Title: idi1 – Isopentenyl-diphosphate delta-isomerase, Schizosaccharomyces pombe

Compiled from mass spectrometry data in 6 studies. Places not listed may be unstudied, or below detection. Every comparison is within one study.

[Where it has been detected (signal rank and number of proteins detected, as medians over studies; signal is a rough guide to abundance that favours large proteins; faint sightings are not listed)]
- cultured cells; no. 600 of 1800 (4 studies, 460 to 750)

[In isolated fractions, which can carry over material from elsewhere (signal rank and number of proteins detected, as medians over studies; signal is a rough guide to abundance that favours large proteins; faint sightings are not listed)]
- cultured cells, culture medium; no. 530 of 2800 (1 study)

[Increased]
- culture medium of Schizosaccharomyces pombe cells grown in defined synthetic medium for 12 h; phosphate starvation for 12 h vs phosphate-replete medium: 3.2x (n=3)

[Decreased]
- Schizosaccharomyces pombe whole-cell lysates; phosphate-free medium for 24 h vs before starvation: 1.4x